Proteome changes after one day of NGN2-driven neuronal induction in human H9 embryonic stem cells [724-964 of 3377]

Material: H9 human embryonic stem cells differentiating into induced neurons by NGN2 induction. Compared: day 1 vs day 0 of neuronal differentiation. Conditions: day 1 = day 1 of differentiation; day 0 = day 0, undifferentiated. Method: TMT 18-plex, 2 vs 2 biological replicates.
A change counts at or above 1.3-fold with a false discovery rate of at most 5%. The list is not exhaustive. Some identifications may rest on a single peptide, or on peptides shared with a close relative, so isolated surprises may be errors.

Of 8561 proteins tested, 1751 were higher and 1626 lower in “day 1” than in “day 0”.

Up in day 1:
Gene	Protein	Fold	Replicates agreeing	q
SLC44A5	Choline transporter-like protein 5	2.3x	2/2	0.009
CHST8	Carbohydrate sulfotransferase 8	2.3x	2/2	3e-05
STARD10	START domain-containing protein 10	2.3x	2/2	7e-05
FAM89A	Protein FAM89A	2.3x	2/2	8e-05
LMBRD2	G-protein coupled receptor-associated protein LMBRD2	2.3x	2/2	0.0003
KIAA1191	Putative monooxygenase p33MONOX	2.3x	2/2	3e-06
NUCB2	Nucleobindin-2	2.3x	2/2	6e-06
PEX5	Peroxisomal targeting signal 1 receptor	2.3x	2/2	4e-06
PTPRU	Receptor-type tyrosine-protein phosphatase U	2.3x	2/2	4e-06
AGPAT4	1-acyl-sn-glycerol-3-phosphate acyltransferase delta	2.3x	2/2	5e-06
MTF2	Metal-response element-binding transcription factor 2	2.3x	2/2	5e-05
NCOA1	Nuclear receptor coactivator 1	2.3x	2/2	5e-06
PCDHGB6	Protocadherin gamma-B6	2.3x	2/2	3e-05
PIMREG	Protein PIMREG	2.3x	2/2	0.0001
SETD7	Histone-lysine N-methyltransferase SETD7	2.3x	2/2	7e-06
IL17RA	Interleukin-17 receptor A	2.3x	2/2	0.0002
SLC25A36	Solute carrier family 25 member 36	2.2x	2/2	4e-06
ASMTL	Probable bifunctional dTTP/UTP pyrophosphatase/methyltransferase protein	2.2x	2/2	0.0001
DYNLL1	Dynein light chain 1, cytoplasmic	2.2x	2/2	0.0008
SLC49A4	Solute carrier family 49 member 4	2.2x	2/2	5e-05
NUSAP1	Nucleolar and spindle-associated protein 1	2.2x	2/2	4e-06
TRAF3	TNF receptor-associated factor 3	2.2x	2/2	2e-05
AZI2	5-azacytidine-induced protein 2	2.2x	2/2	2e-05
SDC2	Syndecan-2	2.2x	2/2	0.0003
ACTA1	Actin, alpha skeletal muscle	2.2x	2/2	7e-06
TRIM36	E3 ubiquitin-protein ligase TRIM36	2.2x	2/2	3e-06
SEMA4F	Semaphorin-4F	2.2x	2/2	0.002
DENND2B	DENN domain-containing protein 2B	2.2x	2/2	2e-05
MYO7A	Unconventional myosin-VIIa	2.2x	2/2	5e-05
PPM1K	Protein phosphatase Mn(2+)-dependent 1K	2.2x	2/2	0.0002
NCAM1	Neural cell adhesion molecule 1	2.2x	2/2	4e-06
N4BP2L2	NEDD4-binding protein 2-like 2	2.2x	2/2	0.0002
NBDY	Negative regulator of P-body association	2.2x	2/2	9e-05
FANCB	Fanconi anemia group B protein	2.2x	2/2	5e-06
ITPKA	Inositol-trisphosphate 3-kinase A	2.2x	2/2	0.0002
ABHD3	Phospholipase ABHD3	2.2x	2/2	0.0003
PVALB	Parvalbumin alpha	2.2x	2/2	2e-05
CADM1	Cell adhesion molecule 1	2.2x	2/2	0.0001
ANLN	Anillin	2.2x	2/2	3e-06
SVOP	Synaptic vesicle 2-related protein	2.2x	2/2	0.01
URGCP	Up-regulator of cell proliferation	2.2x	2/2	3e-06
SPTBN4	Spectrin beta chain, non-erythrocytic 4	2.2x	2/2	1e-05
SEC61G	Protein transport protein Sec61 subunit gamma	2.2x	2/2	0.001
SYTL1	Synaptotagmin-like protein 1	2.2x	2/2	0.0006
METTL6	tRNA N(3)-cytidine methyltransferase METTL6	2.2x	2/2	0.0001
RNF187	E3 ubiquitin-protein ligase RNF187	2.2x	2/2	5e-05
RBP1	Retinol-binding protein 1	2.2x	2/2	4e-05
AFAP1L1	Actin filament-associated protein 1-like 1	2.2x	2/2	0.0003
HSPA1B	Heat shock 70 kDa protein 1B	2.2x	2/2	6e-06
KDM4B	Lysine-specific demethylase 4B	2.2x	2/2	5e-05
ATG12	Ubiquitin-like protein ATG12	2.2x	2/2	0.001
DCX	Neuronal migration protein doublecortin	2.2x	2/2	0.0007
PXYLP1	2-phosphoxylose phosphatase 1	2.2x	2/2	5e-05
POLR3GL	DNA-directed RNA polymerase III subunit RPC7-like	2.2x	2/2	0.0003
SLC9A1	Sodium/hydrogen exchanger 1	2.2x	2/2	8e-06
RPUSD1	RNA pseudouridylate synthase domain-containing protein 1	2.2x	2/2	0.0003
PLD3	5'-3' exonuclease PLD3	2.2x	2/2	4e-06
MPRIP	Myosin phosphatase Rho-interacting protein	2.2x	2/2	2e-05
SOAT1	Sterol O-acyltransferase 1	2.2x	2/2	1e-05
PCDH9	Protocadherin-9	2.2x	2/2	0.0003
CORO1C	Coronin-1C	2.2x	2/2	1e-05
RCAN1	Calcipressin-1	2.2x	2/2	8e-06
RTN1	Reticulon-1	2.2x	2/2	7e-05
CAST	Calpastatin	2.2x	2/2	1e-05
COL6A1	Collagen alpha-1(VI) chain	2.2x	2/2	6e-06
MIER3	Mesoderm induction early response protein 3	2.2x	2/2	5e-05
EBF1	Transcription factor COE1	2.2x	2/2	0.0005
NEXN	Nexilin	2.2x	2/2	3e-05
ADCY9	Adenylate cyclase type 9	2.2x	2/2	2e-05
KLHL29	Kelch-like protein 29	2.2x	2/2	6e-05
TET2	Methylcytosine dioxygenase TET2	2.2x	2/2	0.0002
MIPOL1	Mirror-image polydactyly gene 1 protein	2.2x	2/2	6e-06
TTC7A	Tetratricopeptide repeat protein 7A	2.2x	2/2	0.0002
TRAM2	Translocating chain-associated membrane protein 2	2.2x	2/2	0.0003
AKR1B1	Aldo-keto reductase family 1 member B1	2.2x	2/2	3e-06
PRPS1	Isoform of P60891, Ribose-phosphate pyrophosphokinase 1	2.2x	2/2	6e-06
LZTS1	Leucine zipper putative tumor suppressor 1	2.2x	2/2	1e-05
SIPA1L1	Signal-induced proliferation-associated 1-like protein 1	2.1x	2/2	1e-05
PALLD	Palladin	2.1x	2/2	4e-06
PPP1R14A	Protein phosphatase 1 regulatory subunit 14A	2.1x	2/2	0.0002
PNPLA8	Calcium-independent phospholipase A2-gamma	2.1x	2/2	6e-05
SCD5	Stearoyl-CoA desaturase 5	2.1x	2/2	0.008
LRIG3	Leucine-rich repeats and immunoglobulin-like domains protein 3	2.1x	2/2	0.0004
ELAPOR2	Endosome/lysosome-associated apoptosis and autophagy regulator family member 2	2.1x	2/2	3e-05
SPECC1L	Cytospin-A	2.1x	2/2	2e-05
CYB5D2	Neuferricin	2.1x	2/2	0.0006
SP3	Transcription factor Sp3	2.1x	2/2	5e-05
SNX16	Sorting nexin-16	2.1x	2/2	0.002
MOCOS	Molybdenum cofactor sulfurase	2.1x	2/2	3e-06
CD99	CD99 antigen	2.1x	2/2	0.0004
EHD2	EH domain-containing protein 2	2.1x	2/2	7e-06
CAMKK1	Calcium/calmodulin-dependent protein kinase kinase 1	2.1x	2/2	0.0002
CLCN4	H(+)/Cl(-) exchange transporter 4	2.1x	2/2	1e-05
HGSNAT	Heparan-alpha-glucosaminide N-acetyltransferase	2.1x	2/2	0.004
CLIC6	Chloride intracellular channel protein 6	2.1x	2/2	0.0001
ELOVL2	Very long chain fatty acid elongase 2	2.1x	2/2	9e-05
LRRC28	Leucine-rich repeat-containing protein 28	2.1x	2/2	6e-05
APBA2	Amyloid-beta A4 precursor protein-binding family A member 2	2.1x	2/2	9e-06
TMEM165	Putative divalent cation/proton antiporter TMEM165	2.1x	2/2	0.0001
FTL	Ferritin light chain	2.1x	2/2	0.0001
NRXN2	Neurexin-2	2.1x	2/2	2e-05
SCARF2	Scavenger receptor class F member 2	2.1x	2/2	0.0004
SFXN3	Sideroflexin-3	2.1x	2/2	8e-05
STX1A	Syntaxin-1A	2.1x	2/2	3e-05
ALDH1L2	Mitochondrial 10-formyltetrahydrofolate dehydrogenase	2.1x	2/2	1e-05
DLG4	Disks large homolog 4	2.1x	2/2	4e-05
TRAK1	Trafficking kinesin-binding protein 1	2.1x	2/2	3e-05
IGDCC4	Immunoglobulin superfamily DCC subclass member 4	2.1x	2/2	3e-05
KLHDC10	Kelch domain-containing protein 10	2.1x	2/2	0.0005
FKBP14	Peptidyl-prolyl cis-trans isomerase FKBP14	2.1x	2/2	3e-05
PSAP	Prosaposin	2.1x	2/2	4e-06
B2M	Beta-2-microglobulin	2.1x	2/2	3e-05
MFSD14B	Hippocampus abundant transcript-like protein 1	2.1x	2/2	2e-05
KCTD6	BTB/POZ domain-containing protein KCTD6	2.1x	2/2	0.0002
MAN2B2	Epididymis-specific alpha-mannosidase	2.1x	2/2	0.0001
THBS4	Thrombospondin-4	2.1x	2/2	3e-05
EFHD2	EF-hand domain-containing protein D2	2.1x	2/2	6e-05
SERPINI1	Neuroserpin	2.1x	2/2	5e-06
PORCN	Protein-serine O-palmitoleoyltransferase porcupine	2.1x	2/2	0.0001
HDLBP	Vigilin	2.1x	2/2	5e-05
RABEP2	Rab GTPase-binding effector protein 2	2.1x	2/2	4e-05

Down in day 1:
Gene	Description	Fold	Replicates agreeing	q
EIF5	Eukaryotic translation initiation factor 5	1.9x	2/2	8e-06
UCHL1	Ubiquitin carboxyl-terminal hydrolase isozyme L1	1.9x	2/2	0.0003
PITPNC1	Cytoplasmic phosphatidylinositol transfer protein 1	1.9x	2/2	0.0003
VWA1	von Willebrand factor A domain-containing protein 1	1.9x	2/2	8e-05
FBLN1	Fibulin-1	1.9x	2/2	6e-05
CELSR3	Cadherin EGF LAG seven-pass G-type receptor 3	1.9x	2/2	0.0003
KRAS	GTPase KRas	1.9x	2/2	4e-05
TIMM10B	Mitochondrial import inner membrane translocase subunit Tim10 B	1.9x	2/2	0.0006
DIRAS1	GTP-binding protein Di-Ras1	1.9x	2/2	0.0002
NOL6	Nucleolar protein 6	1.9x	2/2	0.0003
SCG5	Neuroendocrine protein 7B2	1.9x	2/2	0.004
GRM4	Metabotropic glutamate receptor 4	1.9x	2/2	0.002
IGFBP2	Insulin-like growth factor-binding protein 2	1.9x	2/2	3e-05
WFIKKN1	WAP, Kazal, immunoglobulin, Kunitz and NTR domain-containing protein 1	1.9x	2/2	0.002
KIF1C	Kinesin-like protein KIF1C	1.9x	2/2	9e-06
HLTF	Helicase-like transcription factor	1.9x	2/2	3e-05
FGF13	Fibroblast growth factor 13	1.9x	2/2	0.0002
MIIP	Migration and invasion-inhibitory protein	1.9x	2/2	0.0004
CKS1B	Cyclin-dependent kinases regulatory subunit 1	1.9x	2/2	0.0007
SAPCD2	Suppressor APC domain-containing protein 2	1.9x	2/2	0.0002
SLC39A10	Zinc transporter ZIP10	1.9x	2/2	3e-05
ESF1	ESF1 homolog	1.9x	2/2	0.002
AATF	Protein AATF	1.9x	2/2	0.002
CBR1	Carbonyl reductase [NADPH] 1	1.9x	2/2	7e-06
NOS1AP	Carboxyl-terminal PDZ ligand of neuronal nitric oxide synthase protein	1.9x	2/2	7e-05
TSR1	Pre-rRNA-processing protein TSR1 homolog	1.9x	2/2	1e-05
HTATIP2	Protein HTATIP2	1.9x	2/2	0.007
STX6	Syntaxin-6	1.9x	2/2	1e-05
REXO4	RNA exonuclease 4	1.9x	2/2	0.0001
HELLS	Lymphoid-specific helicase	1.9x	2/2	1e-05
GPC4	Glypican-4	1.9x	2/2	1e-05
EPHA2	Ephrin type-A receptor 2	1.9x	2/2	8e-06
MORF4L1	Mortality factor 4-like protein 1	1.9x	2/2	8e-06
SLC39A14	Metal cation symporter ZIP14	1.8x	2/2	3e-05
FBLIM1	Filamin-binding LIM protein 1	1.8x	2/2	0.0001
NKRF	NF-kappa-B-repressing factor	1.8x	2/2	0.0001
H1-2	Histone H1.2	1.8x	2/2	0.005
FMNL1	Formin-like protein 1	1.8x	2/2	0.0003
MCM3AP	Germinal-center associated nuclear protein	1.8x	2/2	5e-05
FGFR1	Fibroblast growth factor receptor 1	1.8x	2/2	6e-05
CNN1	Calponin-1	1.8x	2/2	2e-05
MPP1	55 kDa erythrocyte membrane protein	1.8x	2/2	3e-05
ZFHX2	Zinc finger homeobox protein 2	1.8x	2/2	1e-05
PPRC1	Peroxisome proliferator-activated receptor gamma coactivator-related protein 1	1.8x	2/2	0.001
PJA1	E3 ubiquitin-protein ligase Praja-1	1.8x	2/2	2e-05
C1orf226	Uncharacterized protein C1orf226	1.8x	2/2	5e-05
FADS3	Fatty acid desaturase 3	1.8x	2/2	0.0005
RSRC1	Serine/Arginine-related protein 53	1.8x	2/2	9e-05
FRG1	Protein FRG1	1.8x	2/2	0.0004
CDC42EP2	Cdc42 effector protein 2	1.8x	2/2	3e-05
SPRY4	Protein sprouty homolog 4	1.8x	2/2	3e-05
SNAPC4	snRNA-activating protein complex subunit 4	1.8x	2/2	1e-05
CDCA5	Sororin	1.8x	2/2	0.0004
B4GALT5	Beta-1,4-galactosyltransferase 5	1.8x	2/2	1e-05
ELMO3	Engulfment and cell motility protein 3	1.8x	2/2	5e-05
LSM1	U6 snRNA-associated Sm-like protein LSm1	1.8x	2/2	4e-05
SHANK2	SH3 and multiple ankyrin repeat domains protein 2	1.8x	2/2	1e-05
POLR1C	DNA-directed RNA polymerases I and III subunit RPAC1	1.8x	2/2	2e-05
DDX55	ATP-dependent RNA helicase DDX55	1.8x	2/2	0.0005
UTP18	U3 small nucleolar RNA-associated protein 18 homolog	1.8x	2/2	0.0002
PWP2	Periodic tryptophan protein 2 homolog	1.8x	2/2	0.0001
TACC3	Transforming acidic coiled-coil-containing protein 3	1.8x	2/2	9e-06
BCAR1	Breast cancer anti-estrogen resistance protein 1	1.8x	2/2	1e-05
PDE9A	High affinity cGMP-specific 3',5'-cyclic phosphodiesterase 9A	1.8x	2/2	0.003
FOXO4	Forkhead box protein O4	1.8x	2/2	0.0006
WDR43	WD repeat-containing protein 43	1.8x	2/2	0.0002
LYN	Tyrosine-protein kinase Lyn	1.8x	2/2	1e-05
CGNL1	Cingulin-like protein 1	1.8x	2/2	1e-05
TTLL4	Tubulin monoglutamylase TTLL4	1.8x	2/2	1e-05
TOMM20	Mitochondrial import receptor subunit TOM20 homolog	1.8x	2/2	0.0002
PWP1	Periodic tryptophan protein 1 homolog	1.8x	2/2	5e-05
THOC7	THO complex subunit 7	1.8x	2/2	0.001
SLC4A8	Electroneutral sodium bicarbonate exchanger 1	1.8x	2/2	0.0001
DAG1	Dystroglycan 1	1.8x	2/2	2e-05
DDX27	Probable ATP-dependent RNA helicase DDX27	1.8x	2/2	0.0001
SLIT2	Slit homolog 2 protein	1.8x	2/2	0.002
TIMM13	Mitochondrial import inner membrane translocase subunit Tim13	1.8x	2/2	4e-05
NOC2L	Nucleolar complex protein 2 homolog	1.8x	2/2	0.0001
FAM111A	Serine protease FAM111A	1.8x	2/2	0.0001
SALL1	Sal-like protein 1	1.8x	2/2	0.0009
PIBF1	Progesterone-induced-blocking factor 1	1.8x	2/2	4e-05
WDR35	WD repeat-containing protein 35	1.8x	2/2	2e-05
IPMK	Inositol polyphosphate multikinase	1.8x	2/2	2e-05
WDR36	WD repeat-containing protein 36	1.8x	2/2	9e-05
PPIG	Peptidyl-prolyl cis-trans isomerase G	1.8x	2/2	0.0009
TSR3	18S rRNA aminocarboxypropyltransferase	1.8x	2/2	2e-05
ISG15	Ubiquitin-like protein ISG15	1.8x	2/2	0.02
SLC19A1	Reduced folate transporter	1.8x	2/2	1e-05
SON	Protein SON	1.8x	2/2	0.001
S100A11	Protein S100-A11	1.8x	2/2	2e-05
NOP58	Nucleolar protein 58	1.8x	2/2	0.0003
CYP2S1	Cytochrome P450 2S1	1.8x	2/2	2e-05
THOC1	THO complex subunit 1	1.8x	2/2	0.001
DHX33	ATP-dependent RNA helicase DHX33	1.8x	2/2	2e-05
MYBBP1A	Myb-binding protein 1A	1.8x	2/2	5e-05
ARMC9	LisH domain-containing protein ARMC9	1.8x	2/2	4e-05
DACT1	Dapper homolog 1	1.8x	2/2	0.0008
MDP1	Magnesium-dependent phosphatase 1	1.8x	2/2	2e-05
ECT2	Protein ECT2	1.8x	2/2	1e-05
CDCA7L	Cell division cycle-associated 7-like protein	1.8x	2/2	0.0001
LAMB2	Laminin subunit beta-2	1.8x	2/2	1e-05
FAM83F	Protein FAM83F	1.8x	2/2	2e-05
SEMA4C	Semaphorin-4C	1.8x	2/2	2e-05
TMTC1	Protein O-mannosyl-transferase TMTC1	1.8x	2/2	0.005
RPUSD2	Pseudouridylate synthase RPUSD2	1.8x	2/2	3e-05
WDR75	WD repeat-containing protein 75	1.8x	2/2	0.0002
UBTF	Nucleolar transcription factor 1	1.8x	2/2	0.001
JUN	Transcription factor Jun	1.8x	2/2	0.001
GTF2H1	General transcription factor IIH subunit 1	1.8x	2/2	0.0003
TMEM67	Meckelin	1.8x	2/2	0.0007
ITPR2	Inositol 1,4,5-trisphosphate-gated calcium channel ITPR2	1.8x	2/2	1e-05
DNMT3A	DNA (cytosine-5)-methyltransferase 3A	1.8x	2/2	8e-05
PPL	Periplakin	1.8x	2/2	1e-05
LASP1	LIM and SH3 domain protein 1	1.8x	2/2	5e-05
TFB1M	Dimethyladenosine transferase 1, mitochondrial	1.8x	2/2	3e-05
NDUFA7	NADH dehydrogenase [ubiquinone] 1 alpha subcomplex subunit 7	1.8x	2/2	0.002
SH3D19	SH3 domain-containing protein 19	1.8x	2/2	0.0005
MMP2	72 kDa type IV collagenase	1.8x	2/2	0.0007
RRP15	RRP15-like protein	1.8x	2/2	0.0003
MIDN	Midnolin	1.8x	2/2	0.0005